5' nucleotidase B, isoform G (CG32549), Drosophila melanogaster [Q9VWV5]

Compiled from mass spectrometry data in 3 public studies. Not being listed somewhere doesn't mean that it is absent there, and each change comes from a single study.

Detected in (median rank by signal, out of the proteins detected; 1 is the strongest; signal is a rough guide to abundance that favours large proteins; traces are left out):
whole body; no. 1100 of 3100 (1 study)
female reproductive tract; no. 1100 of 1700 (1 study)

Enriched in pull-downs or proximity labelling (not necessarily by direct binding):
cytosolic V5-TurboID vs lacZ without TurboID, in NeutrAvidin pull-downs of biotinylated proteins from fat body of Drosophila melanogaster larvae 6 h after wing imaginal disc ablation: quantified only in cytosolic V5-TurboID (n=3)